## Aedes aegypti 5564504 – Uncharacterized protein

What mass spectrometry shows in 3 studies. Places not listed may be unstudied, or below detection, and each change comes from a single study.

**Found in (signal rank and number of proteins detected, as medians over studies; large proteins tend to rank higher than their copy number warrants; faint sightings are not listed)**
• testis (Aedes aegypti with Wolbachia pipientis)  rank 1100 of 2400 (1 study)
• Aag-2 cells (Aedes aegypti with Chikungunya virus)  rank 810 of 1300 (1 study)
• midgut  rank 1300 of 2900 (1 study)

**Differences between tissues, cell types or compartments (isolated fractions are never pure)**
• early embryo vs testis, in Aedes aegypti: quantified only in testis (n=3)